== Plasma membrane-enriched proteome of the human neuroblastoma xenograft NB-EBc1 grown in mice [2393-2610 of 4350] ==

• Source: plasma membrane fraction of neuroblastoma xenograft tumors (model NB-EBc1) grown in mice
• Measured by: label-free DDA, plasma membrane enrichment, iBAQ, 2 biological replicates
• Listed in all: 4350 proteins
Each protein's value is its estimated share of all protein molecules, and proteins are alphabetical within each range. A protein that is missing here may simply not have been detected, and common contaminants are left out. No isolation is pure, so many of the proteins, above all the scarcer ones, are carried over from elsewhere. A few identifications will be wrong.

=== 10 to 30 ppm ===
gene	description	usual_location
AAGAB	Alpha- and gamma-adaptin-binding protein p34	cytoplasm and cytosol
ABHD17A	Alpha/beta hydrolase domain-containing protein 17A	cell membrane and endosome membrane
ACBD5	Acyl-CoA-binding domain-containing protein 5	peroxisome
ACSL1	Long-chain-fatty-acid--CoA ligase 1	mitochondrion and peroxisome
ACTR1B	Beta-centractin	cytoplasm and cytoskeleton
ADAM22	Disintegrin and metalloproteinase domain-containing protein 22	cell membrane and cell projection
ADPRS	ADP-ribosylhydrolase ARH3	nucleus and cytoplasm
AFAP1	Actin filament-associated protein 1	cytoplasm and cytoskeleton
AGFG1	Arf-GAP domain and FG repeat-containing protein 1	nucleus and cytoplasmic vesicle
AGPAT3	1-acyl-sn-glycerol-3-phosphate acyltransferase gamma	endoplasmic reticulum and nucleus
ANKIB1	Ankyrin repeat and IBR domain-containing protein 1	
AP3M1	AP-3 complex subunit mu-1	Golgi and cytoplasmic vesicle membrane
APLP2	Amyloid beta precursor like protein 2	cell membrane and nucleus
APOE	Apolipoprotein E	secreted and extracellular space
APPL1	DCC-interacting protein 13-alpha	early endosome membrane and nucleus
ARHGAP10	Rho GTPase-activating protein 10	cytoplasm and perinuclear region
ARL5B	ADP-ribosylation factor-like protein 5B	
ASIC1	Acid-sensing ion channel 1	cell membrane and postsynaptic cell membrane
ASNS	Asparagine synthetase [glutamine-hydrolyzing]	
ATP1A2	Sodium/potassium-transporting ATPase subunit alpha-2	membrane and cell membrane
ATP2A3	Sarcoplasmic/endoplasmic reticulum calcium ATPase 3	nucleus and endoplasmic reticulum
ATP2B2	Plasma membrane calcium-transporting ATPase 2	cell membrane and synapse
ATP6V0D2	V-type proton ATPase subunit d 2	
ATP9A	Probable phospholipid-transporting ATPase IIA	early endosome membrane and recycling endosome membrane
B4GALT1	Beta-1,4-galactosyltransferase 1	Golgi and cell membrane
BZW1	eIF5-mimic protein 2	
C2CD2L	Phospholipid transfer protein C2CD2L	endoplasmic reticulum and cell membrane
CAPN2	Calpain-2 catalytic subunit	cytoplasm and cell membrane
CASD1	N-acetylneuraminate (7)9-O-acetyltransferase	Golgi
CBS	Cystathionine beta-synthase	cytoplasm and nucleus
CDC42EP4	Cdc42 effector protein 4	endomembrane system and cytoplasm
CDH4	Cadherin-4	cell membrane
CEMIP2	Cell surface hyaluronidase CEMIP2	cell membrane
CGN	Cingulin	cell junction and tight junction
CKMT1A	Creatine kinase U-type, mitochondrial	mitochondrion
CNOT7	CCR4-NOT transcription complex subunit 7	nucleus and cytoplasm
CNTNAP2	Contactin-associated protein-like 2	membrane and cell projection
COMMD9	COMM domain-containing protein 9	nucleus and cytoplasmic vesicle
COPG2	Coatomer subunit gamma-2	cytoplasm and cytosol
COPS4	COP9 signalosome complex subunit 4	cytoplasm and nucleus
CORO1A	Coronin-1A	cytoplasm and cytoskeleton
CPE	Carboxypeptidase E	cytoplasmic vesicle and secretory vesicle
CPOX	Oxygen-dependent coproporphyrinogen-III oxidase, mitochondrial	mitochondrion
CSNK1G3	Casein kinase I isoform gamma-3	cytoplasm
CUTA	Protein CutA	
CYFIP2	Cytoplasmic FMR1-interacting protein 2	cytoplasm and nucleus
DAG1	Dystroglycan 1	secreted and extracellular space
DCTN1	Dynactin subunit 1	cytoplasm and cytoskeleton
DCTPP1	dCTP pyrophosphatase 1	mitochondrion and nucleus
DHX30	ATP-dependent RNA helicase DHX30	cytoplasm and mitochondrion
DLL3	Delta-like protein 3	membrane
DNAJB6	DnaJ homolog subfamily B member 6	cytoplasm and perinuclear region
DPYSL4	Dihydropyrimidinase-related protein 4	cytoplasm
DUSP12	Dual specificity protein phosphatase 12	nucleus and cytoplasm
DUSP3	Dual specificity protein phosphatase 3	nucleus and cytoplasm
DUT	Deoxyuridine 5'-triphosphate nucleotidohydrolase, mitochondrial	nucleus and mitochondrion
DYNC1LI2	Cytoplasmic dynein 1 light intermediate chain 2	cytoplasm and cytoskeleton
EBNA1BP2	Probable rRNA-processing protein EBP2	nucleus and nucleolus
EEFSEC	Selenocysteine-specific elongation factor	cytoplasm and nucleus
EHD4	EH domain-containing protein 4	early endosome membrane and recycling endosome membrane
EI24	Etoposide-induced protein 2.4 homolog	nucleus and cytoplasm
EIF3A	Eukaryotic translation initiation factor 3 subunit A	cytoplasm
EIF3E	Eukaryotic translation initiation factor 3 subunit E	cytoplasm and nucleus
EIF3J	Eukaryotic translation initiation factor 3 subunit J	cytoplasm
EIF4EBP2	Eukaryotic translation initiation factor 4E-binding protein 2	cytoplasm and nucleus
ELP1	Elongator complex protein 1	cytoplasm and nucleus
ENSA	Alpha-endosulfine	cytoplasm
EPN2	Epsin-2	cytoplasm and cytoplasmic vesicle
EPS15	Epidermal growth factor receptor substrate 15	cytoplasm and cell membrane
ERBIN	Erbin	cell junction and hemidesmosome
EXD2	Exonuclease 3'-5' domain-containing protein 2	mitochondrion and nucleus
EXOC5	Exocyst complex component 5	cytoplasm and midbody
FAHD1	Oxaloacetate tautomerase FAHD1, mitochondrial	mitochondrion and cytoplasm
FAM174A	Membrane protein FAM174A	membrane
FAM234B	Protein FAM234B	membrane and Golgi
FBLL1	RNA 2'-O-methyltransferase FBLL1	nucleus and nucleolus
FBXO4	F-box only protein 4	cytoplasm
FRS2	Fibroblast growth factor receptor substrate 2	endomembrane system
FUBP1	Far upstream element-binding protein 1	nucleus
GADD45GIP1	Large ribosomal subunit protein mL64	mitochondrion and nucleus
GDE1	Glycerophosphodiester phosphodiesterase 1	cell membrane and cytoplasmic vesicle membrane
GJA1	Gap junction alpha-1 protein	cell membrane and cell junction
GLOD4	Glyoxalase domain-containing protein 4	mitochondrion
GNPTG	N-acetylglucosamine-1-phosphotransferase subunit gamma	secreted and Golgi
GPN1	GPN-loop GTPase 1	cytoplasm and nucleus
GPRC5B	G-protein coupled receptor family C group 5 member B	cell membrane and cytoplasmic vesicle membrane
GRHPR	Glyoxylate reductase/hydroxypyruvate reductase	
GTPBP4	GTP-binding protein 4	nucleus and nucleolus
HMGCS1	Hydroxymethylglutaryl-CoA synthase, cytoplasmic	cytoplasm
HNRNPDL	Heterogeneous nuclear ribonucleoprotein D-like	nucleus and cytoplasm
HPCA	Neuron-specific calcium-binding protein hippocalcin	cytoplasm and cytosol
HSBP1	Heat shock factor-binding protein 1	nucleus
HYCC1	Hyccin	cytoplasm and cytosol
IGFBP7	Insulin-like growth factor-binding protein 7	secreted
INA	Alpha-internexin	
IPO4	Importin-4	cytoplasm and nucleus
ITGA9	Integrin alpha-9	membrane
ITPR1	Inositol 1,4,5-trisphosphate-gated calcium channel ITPR1	endoplasmic reticulum and cytoplasmic vesicle
JPT2	Jupiter microtubule associated homolog 2	cytoplasm and nucleus
KDELR2	ER lumen protein-retaining receptor 2	endoplasmic reticulum and Golgi
KGD4	Alpha-ketoglutarate dehydrogenase component 4	mitochondrion
KIRREL1	Kin of IRRE-like protein 1	cell membrane
LMTK2	Serine/threonine-protein kinase LMTK2	membrane
LONP1	Lon protease homolog, mitochondrial	mitochondrion
LRRC15	Leucine-rich repeat-containing protein 15	cell membrane
LRRC4B	Leucine-rich repeat-containing protein 4B	membrane and presynaptic cell membrane
LSM1	U6 snRNA-associated Sm-like protein LSm1	cytoplasm and p-body
MCC	Colorectal mutant cancer protein	cell membrane and cell projection
MFSD9	Major facilitator superfamily domain-containing protein 9	membrane
MGRN1	E3 ubiquitin-protein ligase MGRN1	early endosome and cytoplasm
MOB4	MOB-like protein phocein	cytoplasm and perinuclear region
MPC2	Mitochondrial pyruvate carrier 2	mitochondrion
MRPL44	Large ribosomal subunit protein mL44	mitochondrion
MRPS25	Small ribosomal subunit protein mS25	mitochondrion
MSH2	DNA mismatch repair protein Msh2	nucleus and chromosome
MT-ND4	NADH-ubiquinone oxidoreductase chain 4	mitochondrion
MYD88	Myeloid differentiation primary response protein MyD88	cytoplasm and nucleus
NDFIP1	NEDD4 family-interacting protein 1	endosome membrane and Golgi
NLGN4X	Neuroligin-4, X-linked	cell membrane and postsynaptic density membrane
NOP2	28S rRNA (cytosine(4447)-C(5))-methyltransferase	nucleus and nucleolus
NUCKS1	Nuclear ubiquitous casein and cyclin-dependent kinase substrate 1	nucleus and chromosome
NUDT1	Oxidized purine nucleoside triphosphate hydrolase	cytoplasm and cytosol
ORAI1	Calcium release-activated calcium channel protein 1	cell membrane and basolateral cell membrane
OSBP	Oxysterol-binding protein 1	cytoplasm and cytosol
P4HA2	Prolyl 4-hydroxylase subunit alpha-2	endoplasmic reticulum
PARP16	Protein mono-ADP-ribosyltransferase PARP16	endoplasmic reticulum
PARVB	Beta-parvin	cell junction and focal adhesion
PCNX3	Pecanex-like protein 3	membrane
PEX19	Peroxisomal biogenesis factor 19	cytoplasm and peroxisome
PFAS	Phosphoribosylformylglycinamidine synthase	cytoplasm
PGAP1	GPI inositol-deacylase	endoplasmic reticulum
PGLS	6-phosphogluconolactonase	cytoplasm
PITPNA	Phosphatidylinositol transfer protein alpha isoform	cytoplasm and nucleus
PLD2	Phospholipase D2	cell membrane
PLXDC2	Plexin domain-containing protein 2	membrane
PLXND1	Plexin-D1	cell membrane and cell projection
PNKD	Probable thioesterase PNKD	cell membrane and mitochondrion
POLR2L	DNA-directed RNA polymerases I, II, and III subunit RPABC5	nucleus and nucleolus
PPAT	Amidophosphoribosyltransferase	
PPFIA1	Liprin-alpha-1	cytoplasm and cell cortex
PPIL1	Peptidyl-prolyl cis-trans isomerase-like 1	nucleus
PPP1R3F	Protein phosphatase 1 regulatory subunit 3F	membrane
PPP1R7	Protein phosphatase 1 regulatory subunit 7	nucleus
PPP6C	Serine/threonine-protein phosphatase 6 catalytic subunit	mitochondrion and cytoplasm
PRKCD	Protein kinase C delta type	cytoplasm and perinuclear region
PRKCI	Protein kinase C iota type	cytoplasm and membrane
PRPS2	Ribose-phosphate pyrophosphokinase 2	
PRPSAP1	Phosphoribosyl pyrophosphate synthase-associated protein 1	
PSIP1	PC4 and SFRS1-interacting protein	nucleus
PTPRC	Receptor-type tyrosine-protein phosphatase C	cell membrane and membrane raft
PUF60	Poly(U)-binding-splicing factor PUF60	nucleus
PYM1	Partner of Y14 and mago	cytoplasm and nucleus
RAB3B	Ras-related protein Rab-3B	cell membrane and Golgi
RASA3	Ras GTPase-activating protein 3	cell membrane
RBM14	RNA-binding protein 14	nucleus and nucleolus
REEP1	Receptor expression-enhancing protein 1	membrane and mitochondrion
RMDN1	Regulator of microtubule dynamics protein 1	cytoplasm and cytoskeleton
RNASEH2C	Ribonuclease H2 subunit C	nucleus
RNPEP	Aminopeptidase B	secreted
RRAS	Ras-related protein R-Ras	cell membrane
RTL8A/RTL8B/RTL8C	Retrotransposon Gag-like protein 8A	
SARM1	NAD(+) hydrolase SARM1	cytoplasm and cell projection
SH3BP5L	SH3 domain-binding protein 5-like	
SLC12A6	Solute carrier family 12 member 6	cell membrane and basolateral cell membrane
SLC16A7	Monocarboxylate transporter 2	cell membrane and basolateral cell membrane
SLC25A20	Mitochondrial carnitine/acylcarnitine carrier protein	mitochondrion
SLC25A46	Mitochondrial outer membrane protein SLC25A46	mitochondrion
SLC2A13	Proton myo-inositol cotransporter	cell membrane
SLC35A1	CMP-sialic acid transporter	Golgi
SLC39A7	Zinc transporter SLC39A7	endoplasmic reticulum and Golgi
SLC43A3	Equilibrative nucleobase transporter 1	basolateral cell membrane
SLC6A11	Sodium- and chloride-dependent GABA transporter 3	cell membrane
SLC8A1	Sodium/calcium exchanger 1	cell membrane
SLC9A1	Sodium/hydrogen exchanger 1	cell membrane and basolateral cell membrane
SMARCB1	SWI/SNF-related matrix-associated actin-dependent regulator of chromatin subfamily B member 1	nucleus
SNF8	Vacuolar-sorting protein SNF8	cytoplasm and endosome membrane
SNRNP40	U5 small nuclear ribonucleoprotein 40 kDa protein	nucleus
SNX13	Sorting nexin-13	early endosome membrane
SNX5	Sorting nexin-5	endosome and early endosome
SPG21	Maspardin	cytoplasm and cytosol
SREBF2	Sterol regulatory element-binding protein 2	endoplasmic reticulum and Golgi
SRSF2/SRSF8	Serine/arginine-rich splicing factor 2	nucleus and nucleoplasm
STARD3	StAR-related lipid transfer protein 3	late endosome membrane
STRN4	Striatin-4	cytoplasm
TBC1D5	TBC1 domain family member 5	endosome membrane and cytoplasmic vesicle
TBCD	Tubulin-specific chaperone D	cell junction and tight junction
TBCE	Tubulin-specific chaperone E	cytoplasm and cytoskeleton
TFAM	Transcription factor A, mitochondrial	mitochondrion
TIMM29	Mitochondrial import inner membrane translocase subunit Tim29	mitochondrion
TIMM44	Mitochondrial import inner membrane translocase subunit TIM44	mitochondrion
TIMM8B	Mitochondrial import inner membrane translocase subunit Tim8 B	mitochondrion
TLN2	Talin-2	cytoplasm and cell junction
TMEM108	Transmembrane protein 108	membrane and postsynaptic density
TMEM176B	Transmembrane protein 176B	nucleus
TMEM201	Transmembrane protein 201	nucleus and cytoplasm
TMEM263	Transmembrane protein 263	membrane
TMEM70	Transmembrane protein 70, mitochondrial	mitochondrion
TNFAIP8L2	Tumor necrosis factor alpha-induced protein 8-like protein 2	cytoplasm and nucleus
TOP2A	DNA topoisomerase 2-alpha	cytoplasm and nucleus
TOP2B	DNA topoisomerase 2-beta	nucleus and nucleolus
TRAPPC2L	Trafficking protein particle complex subunit 2-like protein	cytoplasm and perinuclear region
TRAPPC6B	Trafficking protein particle complex subunit 6B	Golgi and endoplasmic reticulum
TRIM4	E3 ubiquitin-protein ligase TRIM4	cytoplasm
TSPYL5	Testis-specific Y-encoded-like protein 5	
TUT4	Terminal uridylyltransferase 4	nucleus and cytoplasm
TXNIP	Thioredoxin-interacting protein	cytoplasm and nucleus
UBE2E3	Ubiquitin-conjugating enzyme E2 E3	nucleus and cytoplasm
UGDH	UDP-glucose 6-dehydrogenase	
USP30	Ubiquitin carboxyl-terminal hydrolase 30	mitochondrion
VAC14	Protein VAC14 homolog	endosome membrane and microsome membrane
VARS1	Valine--tRNA ligase	
VMA22	Vacuolar ATPase assembly protein VMA22	endosome and lysosome
WASF2	Actin-binding protein WASF2	cytoplasm and cytoskeleton
WDR12	Ribosome biogenesis protein WDR12	nucleus and nucleolus
ZC3HAV1	Zinc finger CCCH-type antiviral protein 1	cytoplasm and nucleus
ZDHHC13	Palmitoyltransferase ZDHHC13	Golgi and cytoplasmic vesicle membrane
ZDHHC18	Palmitoyltransferase ZDHHC18	Golgi
ZPR1	Zinc finger protein ZPR1	nucleus and nucleolus